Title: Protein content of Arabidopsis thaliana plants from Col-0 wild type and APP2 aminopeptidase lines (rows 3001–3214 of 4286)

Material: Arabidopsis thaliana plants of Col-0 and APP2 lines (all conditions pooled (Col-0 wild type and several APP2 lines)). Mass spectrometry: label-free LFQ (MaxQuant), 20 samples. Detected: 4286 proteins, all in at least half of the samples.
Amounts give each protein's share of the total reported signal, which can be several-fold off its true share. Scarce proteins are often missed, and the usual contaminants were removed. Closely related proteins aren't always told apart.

3001. RER1C – Protein RER1C [Q9ZWI7] [16 ppm, seen in 16 of 20]
3002. UBA2C – UBP1-associated protein 2C [Q9LKA4] [16 ppm]
3003. VIK – Serine/threonine-protein kinase VIK [Q9XI87] [16 ppm]
3004. At5g02050 – At5g02050 [AT5G02050] [16 ppm]
3005. P4H4 – Probable prolyl 4-hydroxylase 4 [Q8LAN3] [16 ppm]
3006. UBP14 – Ubiquitin carboxyl-terminal hydrolase 14 [Q8L6Y1] [16 ppm, seen in 18 of 20]
3007. HSP70-5 – Heat shock 70 kDa protein 5 [Q9S9N1] [16 ppm, seen in 14 of 20]
3008. CRTISO – Prolycopene isomerase, chloroplastic [Q9M9Y8] [16 ppm]
3009. At1g28140 – F3H9.20 protein [AT1G28140] [16 ppm, seen in 16 of 20]
3010. At3g47000 – Glycosyl hydrolase family protein [AT3G47000] [16 ppm]
3011. PP2AB2 – Serine/threonine protein phosphatase 2A 55 kDa regulatory subunit B beta isoform [Q39247] [16 ppm]
3012. At1g55090 – Glutamine-dependent NAD(+) synthetase [Q9C723] [16 ppm, seen in 17 of 20]
3013. ARA1 – L-arabinokinase [O23461] [16 ppm]
3014. rpoC2 – DNA-directed RNA polymerase subunit beta'' [P56764] [16 ppm]
3015. JMJ30 – Lysine-specific demethylase JMJ30 [Q8RWR1] [16 ppm]
3016. AGD6 – Probable ADP-ribosylation factor GTPase-activating protein AGD6 [Q9M354] [16 ppm]
3017. PGDH2 – D-3-phosphoglycerate dehydrogenase 2, chloroplastic [O04130] [16 ppm]
3018. FLA18 – Fasciclin-like arabinogalactan protein 18 [Q93W32] [16 ppm, seen in 16 of 20]
3019. CAND7 – Protein CANDIDATE G-PROTEIN COUPLED RECEPTOR 7 [F4JY11] [16 ppm, seen in 17 of 20]
3020. OTU1 – OVARIAN TUMOR DOMAIN-containing deubiquitinating enzyme 1 [Q8LG98] [16 ppm, seen in 18 of 20]
3021. RBG3 – Glycine-rich RNA-binding protein 3, mitochondrial [Q9FNR1] [16 ppm]
3022. KPHMT1 – 3-methyl-2-oxobutanoate hydroxymethyltransferase 1, mitochondrial [O82357] [16 ppm]
3023. AT1G31160 – HISTIDINE TRIAD NUCLEOTIDE-BINDING 2 [16 ppm, seen in 19 of 20]
3024. At5g65250 – Transmembrane protein [AT5G65250] [16 ppm, seen in 19 of 20]
3025. AT5G05480.1_neo1 [16 ppm]
3026. SDF2 – Stromal cell-derived factor 2-like protein [Q93ZE8] [16 ppm, seen in 19 of 20]
3027. At1g24050 – At1g24050/T23E23_11 [AT1G24050] [16 ppm]
3028. RBP47C/RBP47C' – Polyadenylate-binding protein RBP47C [Q9SX79] [16 ppm]
3029. APS3 – ATP-sulfurylase 3, chloroplastic [O23324] [16 ppm, seen in 18 of 20]
3030. AT2G32090.1 – Glyoxalase I-Like [16 ppm]
3031. At1g60690 – Probable aldo-keto reductase 3 [O22707] [16 ppm, seen in 18 of 20]
3032. ABCB25 – ABC transporter B family member 25, mitochondrial [Q9LVM1] [16 ppm]
3033. MOCS2 – Molybdopterin synthase catalytic subunit [O22827] [16 ppm, seen in 17 of 20]
3034. XI-K – Myosin-17 [F4K5J1] [16 ppm]
3035. CYP18-1 – Peptidyl-prolyl cis-trans isomerase CYP18-1 [Q9LPC7] [16 ppm, seen in 16 of 20]
3036. P58IPK – DnaJ protein P58IPK homolog [Q9LYW9] [16 ppm]
3037. PTAC14 – Protein PLASTID TRANSCRIPTIONALLY ACTIVE 14 [Q84JF5] [16 ppm]
3038. AOC3 – Allene oxide cyclase 3, chloroplastic [Q9LS01] [16 ppm, seen in 18 of 20]
3039. TH1 – Thiamine biosynthetic bifunctional enzyme TH1, chloroplastic [Q5M731] [16 ppm]
3040. At1g61900 – Uncharacterized GPI-anchored protein At1g61900 [Q8GUI4] [16 ppm, seen in 19 of 20]
3041. LACS1 – Long chain acyl-CoA synthetase 1 [O22898] [16 ppm]
3042. At2g47060 – Probable receptor-like protein kinase At2g47060 [O80719] [16 ppm, seen in 16 of 20]
3043. IDD5 – Protein indeterminate-domain 5, chloroplastic [Q9ZUL3] [16 ppm, seen in 18 of 20]
3044. CESA1 – Cellulose synthase A catalytic subunit 1 [UDP-forming] [O48946] [16 ppm]
3045. UGT85A1 – UDP-glycosyltransferase 85A1 [Q9SK82] [16 ppm, seen in 18 of 20]
3046. At5g10730 – NAD(P)-binding domain-containing protein [AT5G10730] [16 ppm, seen in 18 of 20]
3047. AT5G45500.8 [16 ppm, seen in 17 of 20]
3048. PTAC6 – PLASTID TRANSCRIPTIONALLY ACTIVE protein 6, chloroplastic [Q9XI19] [16 ppm, seen in 19 of 20]
3049. SR1IP1 – BTB/POZ domain-containing protein SR1IP1 [Q66GP0] [16 ppm]
3050. AP2M – AP-2 complex subunit mu [O23140] [16 ppm]
3051. PUMY – Pseudouridine-5'-phosphate glycosidase [Q84K35] [16 ppm]
3052. CHI – Endochitinase CHI [O24603] [16 ppm, seen in 14 of 20]
3053. AT3G06770 – Polygalacturonase Clade F 4 [16 ppm]
3054. At4g34950 – MAJOR FACILITATOR SUPERFAMILY 1 [AT4G34950] [16 ppm]
3055. RABG3B – Ras-related protein RABG3b [O04157] [16 ppm, seen in 19 of 20]
3056. At3g17770 – At3g17770 [AT3G17770] [16 ppm]
3057. FLA10 – Fasciclin-like arabinogalactan protein 10 [Q9LZX4] [16 ppm, seen in 11 of 20]
3058. PFK7 – ATP-dependent 6-phosphofructokinase 7 [Q9C5J7] [16 ppm]
3059. At2g40730 – cytoplasmic tRNA export protein [AT2G40730] [16 ppm, seen in 19 of 20]
3060. AT5G65685 – STARCH SYNTHASE 5 [16 ppm, seen in 17 of 20]
3061. At4g17270 – Putative MO25-like protein At4g17270 [Q9M0M4] [16 ppm, seen in 19 of 20]
3062. AT5G66860.1_neo1 [16 ppm]
3063. At4g35850 – Pentatricopeptide repeat-containing protein At4g35850, mitochondrial [Q8VYR5] [15 ppm, seen in 18 of 20]
3064. At5g02560 – Probable histone H2A.4 [Q9LZ46] [15 ppm, seen in 19 of 20]
3065. At1g10310 – NADPH-dependent pterin aldehyde reductase [Q9SY73] [15 ppm]
3066. AT3G62110 – Polygalacturonase Clade F 10 [15 ppm]
3067. MSRB1 – Peptide methionine sulfoxide reductase B1, chloroplastic [Q9C8M2] [15 ppm, seen in 19 of 20]
3068. CBSCBS2 – SNF1-related protein kinase regulatory subunit gamma-1-like [Q9CAR3] [15 ppm]
3069. ECA1 – Calcium-transporting ATPase 1, endoplasmic reticulum-type [P92939] [15 ppm]
3070. AATP1 – ADP,ATP carrier protein 1, chloroplastic [Q39002] [15 ppm]
3071. At1g03400 – 1-aminocyclopropane-1-carboxylate oxidase homolog 4 [Q94A78] [15 ppm]
3072. SGT1A – Protein SGT1 homolog A [Q9SUR9] [15 ppm, seen in 17 of 20]
3073. At1g76200 – NADH dehydrogenase [ubiquinone] 1 beta subcomplex subunit 2 [Q8LDK3] [15 ppm, seen in 16 of 20]
3074. BCHC2 – BEACH domain-containing protein C2 [F4IG73] [15 ppm]
3075. SH3P2 – SH3 domain-containing protein 2 [Q8VWF1] [15 ppm, seen in 18 of 20]
3076. VPS2.1 – Vacuolar protein sorting-associated protein 2 homolog 1 [Q9SKI2] [15 ppm, seen in 17 of 20]
3077. SPR1 – Protein SPIRAL1 [Q9SJW3] [15 ppm, seen in 18 of 20]
3078. OTU2 – OVARIAN TUMOR DOMAIN-containing deubiquitinating enzyme 2 [Q9LPT6] [15 ppm]
3079. OPT3 – Oligopeptide transporter 3 [O23482] [15 ppm, seen in 16 of 20]
3080. At1g18270 – Ketose-bisphosphate aldolase class-II family protein [AT1G18270] [15 ppm]
3081. TIC214 – Protein TIC 214 [P56785] [15 ppm]
3082. CAD5 – Cinnamyl alcohol dehydrogenase 5 [O49482] [15 ppm]
3083. At5g18470 – Bulb-type lectin domain-containing protein [AT5G18470] [15 ppm]
3084. STR16 – Thiosulfate sulfurtransferase 16, chloroplastic [Q39129] [15 ppm, seen in 18 of 20]
3085. At5g65950 – Response to Oligogalacturonide-2 [AT5G65950] [15 ppm]
3086. PTI13 – PTI1-like tyrosine-protein kinase 3 [B9DFG5] [15 ppm, seen in 19 of 20]
3087. UGT85A2 – UDP-glycosyltransferase 85A2 [Q9ZWJ3] [15 ppm, seen in 18 of 20]
3088. MTERF8 – Transcription termination factor MTERF8, chloroplastic [Q9FK23] [15 ppm, seen in 19 of 20]
3089. CXE4 – Probable carboxylesterase 4, mitochondrial [Q9FX93] [15 ppm, seen in 18 of 20]
3090. OEP21B – Outer envelope pore protein 21B, chloroplastic [Q9FPG2] [15 ppm, seen in 14 of 20]
3091. MEE40 – Pentatricopeptide repeat-containing protein At3g53700, chloroplastic [Q9LFF1] [15 ppm, seen in 18 of 20]
3092. At1g62020 – Coatomer subunit alpha-1 [Q94A40] [15 ppm]
3093. At5g03345 – Membrane magnesium transporter [Q2HIM5] [15 ppm, seen in 19 of 20]
3094. VAR3 – Zinc finger protein VAR3, chloroplastic [Q8S9K3] [15 ppm, seen in 19 of 20]
3095. At1g69340 – (thale cress) hypothetical protein [AT1G69340] [15 ppm]
3096. DUT – Deoxyuridine 5'-triphosphate nucleotidohydrolase [Q9STG6] [15 ppm, seen in 19 of 20]
3097. REC3 – Protein REDUCED CHLOROPLAST COVERAGE 3 [F4HZK4] [15 ppm, seen in 18 of 20]
3098. AT2G35660.1_neo1 [15 ppm]
3099. JAL23 – Jacalin-related lectin 23 [O80948] [15 ppm, seen in 18 of 20]
3100. At3g01060 – Lysine-tRNA ligase [AT3G01060] [15 ppm]
3101. FLN1 – Fructokinase-like 1, chloroplastic [Q9M394] [15 ppm, seen in 15 of 20]
3102. At5g59540 – 1-aminocyclopropane-1-carboxylate oxidase homolog 12 [Q9LTH7] [15 ppm, seen in 19 of 20]
3103. MCCA – Methylcrotonoyl-CoA carboxylase subunit alpha, mitochondrial [Q42523] [15 ppm]
3104. AT3G54760 – RNA recognition motif-containing protein 1 [15 ppm]
3105. D14 – Strigolactone esterase D14 [Q9SQR3] [15 ppm]
3106. GOS12 – Golgi SNAP receptor complex member 1-2 [O22151] [15 ppm]
3107. TOM20-2 – Mitochondrial import receptor subunit TOM20-2 [P82873] [15 ppm]
3108. SEC6 – Exocyst complex component SEC6 [Q94AI6] [15 ppm, seen in 18 of 20]
3109. GLTP1 – Glycolipid transfer protein 1 [O22797] [15 ppm]
3110. NIFU4 – NifU-like protein 4, mitochondrial [Q9LIG6] [15 ppm]
3111. ndhD – NAD(P)H-quinone oxidoreductase chain 4, chloroplastic [P26288] [15 ppm, seen in 19 of 20]
3112. HINT4 – Bifunctional adenosine 5'-phosphosulfate phosphorylase/adenylylsulfatase HINT4 [Q84VV6] [15 ppm, seen in 17 of 20]
3113. At2g26210 – Uncharacterized protein At2g26210 [AT2G26210] [15 ppm, seen in 18 of 20]
3114. RIBA1 – Bifunctional riboflavin biosynthesis protein RIBA 1, chloroplastic [P47924] [15 ppm]
3115. At4g18970 – GDSL esterase/lipase At4g18970 [Q93YW8] [15 ppm, seen in 19 of 20]
3116. AT5G22340.1_neo1 [15 ppm, seen in 18 of 20]
3117. AT3G13060 – evolutionarily conserved C-terminal region 5 [15 ppm, seen in 19 of 20]
3118. RH14 – DEAD-box ATP-dependent RNA helicase 14 [Q8H136] [15 ppm, seen in 19 of 20]
3119. PEX5 – Peroxisome biogenesis protein 5 [Q9FMA3] [15 ppm, seen in 19 of 20]
3120. NDB1 – External alternative NAD(P)H-ubiquinone oxidoreductase B1, mitochondrial [Q1JPL4] [15 ppm]
3121. PDIL5-1 – Protein disulfide-isomerase 5-1 [Q8GYD1] [15 ppm, seen in 18 of 20]
3122. PDIL5-2 – Protein disulfide-isomerase 5-2 [Q94F09] [15 ppm, seen in 19 of 20]
3123. S-ACP-DES5 – Stearoyl-[acyl-carrier-protein] 9-desaturase 5, chloroplastic [Q9M879] [15 ppm, seen in 19 of 20]
3124. At2g43630 – Nucleusenvelope protein [AT2G43630] [15 ppm]
3125. PUR3 – Phosphoribosylglycinamide formyltransferase, chloroplastic [P52422] [15 ppm]
3126. At1g28350 – Tyrosine--tRNA ligase 2, cytoplasmic [F4HWL4] [15 ppm]
3127. AT5G08160 – serine/threonine protein kinase 3 [15 ppm]
3128. RPL26B – Large ribosomal subunit protein uL24y [Q9FJX2] [15 ppm]
3129. At2g24580 – Probable sarcosine oxidase [Q9SJA7] [15 ppm, seen in 19 of 20]
3130. At1g62850 – Class I peptide chain release factor [AT1G62850] [15 ppm, seen in 19 of 20]
3131. LKHA4 – Leucine aminopeptidase [Q9FY49] [15 ppm, seen in 18 of 20]
3132. FKBP17-1 – Peptidyl-prolyl cis-trans isomerase FKBP17-1, chloroplastic [O81864] [15 ppm]
3133. ABCF4 – ABC transporter F family member 4 [Q9M1H3] [15 ppm]
3134. CYP19-2 – Peptidyl-prolyl cis-trans isomerase CYP19-2 [Q9SKQ0] [15 ppm, seen in 12 of 20]
3135. AT5G05520.1 [15 ppm, seen in 16 of 20]
3136. At1g04680 – Probable pectate lyase 1 [Q940Q1] [15 ppm, seen in 13 of 20]
3137. At4g02725 – At4g02725 [AT4G02725] [15 ppm]
3138. ATJ15 – Chaperone protein dnaJ 15 [Q9ZSY2] [15 ppm, seen in 15 of 20]
3139. COAD – Phosphopantetheine adenylyltransferase [Q9ZPV8] [15 ppm]
3140. At3g12130 – Zinc finger CCCH domain-containing protein 36 [Q9C7C3] [15 ppm, seen in 18 of 20]
3141. GPX8 – Probable glutathione peroxidase 8 [Q8LBU2] [15 ppm]
3142. CSI1 – Protein CELLULOSE SYNTHASE INTERACTIVE 1 [F4IIM1] [15 ppm]
3143. UGT71B7 – UDP-glycosyltransferase 71B7 [Q9LSY5] [15 ppm, seen in 18 of 20]
3144. PEX11C – Peroxisomal membrane protein 11C [Q9LQ73] [15 ppm, seen in 17 of 20]
3145. COG0212 – 5-formyltetrahydrofolate cyclo-ligase-like protein COG0212 [Q9SRE0] [15 ppm]
3146. RANBPM – Ran-binding protein M homolog [F4HYD7] [15 ppm, seen in 16 of 20]
3147. CINV1 – Alkaline/neutral invertase CINV1 [Q9LQF2] [14 ppm]
3148. PMI1 – Protein PLASTID MOVEMENT IMPAIRED 1 [Q9C8E6] [14 ppm]
3149. GEM – GLABRA2 expression modulator [Q8S8F8] [14 ppm]
3150. MORF1 – Multiple organellar RNA editing factor 1, mitochondrial [O49429] [14 ppm]
3151. ndhT – NAD(P)H-quinone oxidoreductase subunit T, chloroplastic [Q9SMS0] [14 ppm, seen in 19 of 20]
3152. At5g05670 – Signal recognition particle receptor subunit beta [AT5G05670] [14 ppm]
3153. PUX1 – Plant UBX domain-containing protein 1 [Q9LK22] [14 ppm, seen in 13 of 20]
3154. FLA16 – Fasciclin-like arabinogalactan protein 16 [Q8RWC5] [14 ppm, seen in 17 of 20]
3155. EXO84B – Exocyst complex component EXO84B [Q9LTB0] [14 ppm, seen in 19 of 20]
3156. At5g04830 – (thale cress) hypothetical protein [AT5G04830] [14 ppm, seen in 18 of 20]
3157. AATP2 – ADP,ATP carrier protein 2, chloroplastic [P92935] [14 ppm, seen in 17 of 20]
3158. VPS26B – Vacuolar protein sorting-associated protein 26B [Q9T091] [14 ppm, seen in 17 of 20]
3159. DLD – D-lactate dehydrogenase [cytochrome], mitochondrial [Q94AX4] [14 ppm]
3160. At5g11810 – Uncharacterized protein [AT5G11810] [14 ppm]
3161. CDC5 – Cell division cycle 5-like protein [P92948] [14 ppm]
3162. EFTS – Elongation factor Ts, mitochondrial [Q5XF75] [14 ppm]
3163. AT4G33360 – farnesol dehydrogenase [14 ppm]
3164. TIM50 – Mitochondrial import inner membrane translocase subunit TIM50 [Q8VYE2] [14 ppm, seen in 17 of 20]
3165. At5g67130 – PI-PLC X domain-containing protein At5g67130 [Q93XX5] [14 ppm, seen in 19 of 20]
3166. ERD15 – Protein EARLY RESPONSIVE TO DEHYDRATION 15 [Q39096] [14 ppm, seen in 18 of 20]
3167. At4g34150 – At4g34150 [AT4G34150] [14 ppm, seen in 17 of 20]
3168. At1g13690 – (thale cress) hypothetical protein [AT1G13690] [14 ppm]
3169. INVE – Alkaline/neutral invertase E, chloroplastic [Q9FK88] [14 ppm]
3170. At2g34585 – Outer envelope membrane protein 7 [AT2G34585] [14 ppm]
3171. At4g31210 – DNA topoisomerase [AT4G31210] [14 ppm, seen in 19 of 20]
3172. COG5 – Conserved oligomeric Golgi complex subunit 5 [Q9C9V9] [14 ppm]
3173. At3g62580 – Late embryogenesis abundant protein (LEA) family protein [AT3G62580] [14 ppm, seen in 19 of 20]
3174. RIBA2 – Monofunctional riboflavin biosynthesis protein RIBA 2, chloroplastic [Q6NLQ7] [14 ppm]
3175. EXA1 – Protein ESSENTIAL FOR POTEXVIRUS ACCUMULATION 1 [Q9FMM3] [14 ppm]
3176. At5g61240 – Cf-5 disease resistance protein-like [AT5G61240] [14 ppm, seen in 18 of 20]
3177. At3g04650 – AT3g04650/F7O18_13 [AT3G04650] [14 ppm, seen in 19 of 20]
3178. RBCX1 – Chaperonin-like RBCX protein 1, chloroplastic [Q94AU9] [14 ppm, seen in 18 of 20]
3179. At3g04640 – At3g04640 [AT3G04640] [14 ppm, seen in 15 of 20]
3180. At2g37240 – Thioredoxin-like protein AAED1, chloroplastic [Q9ZUU2] [14 ppm]
3181. PRIN2 – Protein PLASTID REDOX INSENSITIVE 2, chloroplastic [Q9XIK0] [14 ppm, seen in 19 of 20]
3182. ALAAT2 – Alanine aminotransferase 2, mitochondrial [Q9LDV4] [14 ppm, seen in 18 of 20]
3183. CYP72A15 – Cytochrome P450 72A15 [Q9LUC5] [14 ppm, seen in 19 of 20]
3184. At3g09050 – 8-amino-7-oxononanoate synthase [AT3G09050] [14 ppm]
3185. At4g32285 – Probable clathrin assembly protein At4g32285 [Q8S9J8] [14 ppm]
3186. SS4 – Probable starch synthase 4, chloroplastic/amyloplastic [Q0WVX5] [14 ppm, seen in 17 of 20]
3187. ERD6 – Sugar transporter ERD6 [O04036] [14 ppm, seen in 17 of 20]
3188. At2g35810 – Ureidoglycolate hydrolase [AT2G35810] [14 ppm, seen in 19 of 20]
3189. TPS7 – Probable alpha,alpha-trehalose-phosphate synthase [UDP-forming] 7 [Q9LMI0] [14 ppm]
3190. At3g07680 – Transmembrane emp24 domain-containing protein p24beta2 [Q9S7M9] [14 ppm]
3191. PUP14 – Purine permease 14 [Q9FXH5] [14 ppm, seen in 15 of 20]
3192. LSF2 – Phosphoglucan phosphatase LSF2, chloroplastic [Q9SRK5] [14 ppm]
3193. PGRL1B – PGR5-like protein 1B, chloroplastic [Q8GYC7] [14 ppm]
3194. At3g58660 – (thale cress) hypothetical protein [AT3G58660] [14 ppm, seen in 15 of 20]
3195. FTSH9 – ATP-dependent zinc metalloprotease FTSH 9, chloroplastic [Q9FIM2] [14 ppm]
3196. At4g14930 – (thale cress) hypothetical protein [AT4G14930] [14 ppm, seen in 17 of 20]
3197. CSN1 – COP9 signalosome complex subunit 1 [P45432] [14 ppm]
3198. At1g04350 – 1-aminocyclopropane-1-carboxylate oxidase homolog 6 [P93824] [14 ppm, seen in 18 of 20]
3199. At3g01800 – Ribosome-recycling factor, chloroplastic [AT3G01800] [14 ppm]
3200. GYRBM – DNA gyrase subunit B, mitochondrial [Q94BZ7] [14 ppm]
3201. PSD3 – Phosphatidylserine decarboxylase proenzyme 3 [A4GNA8] [14 ppm, seen in 19 of 20]
3202. TFIIB1 – Transcription initiation factor IIB-1 [P48512] [14 ppm]
3203. ABC1K3 – Protein ACTIVITY OF BC1 COMPLEX KINASE 3, chloroplastic [Q9MA15] [14 ppm]
3204. VIP1 – Inositol hexakisphosphate and diphosphoinositol-pentakisphosphate kinase VIP1 [F4J8C6] [14 ppm]
3205. At4g15930 – Dynein light chain [AT4G15930] [14 ppm, seen in 15 of 20]
3206. NAGLU – Alpha-N-acetylglucosaminidase [Q9FNA3] [14 ppm, seen in 17 of 20]
3207. At2g25800 – (thale cress) hypothetical protein [AT2G25800] [14 ppm, seen in 19 of 20]
3208. F3H – Naringenin,2-oxoglutarate 3-dioxygenase [Q9S818] [14 ppm, seen in 19 of 20]
3209. UGT75D1 – UDP-glycosyltransferase 75D1 [O23406] [14 ppm, seen in 19 of 20]
3210. ASA2 – Anthranilate synthase alpha subunit 2, chloroplastic [P32069] [14 ppm]
3211. COB – Protein COBRA [Q94KT8] [14 ppm]
3212. At3g05230 – Signal peptidase complex subunit 3A [Q9MA96] [14 ppm, seen in 18 of 20]
3213. AT1G19140.1_neo1 [14 ppm]
3214. PRS3 – Ribose-phosphate pyrophosphokinase 3, chloroplastic [Q93Z66] [14 ppm, seen in 17 of 20]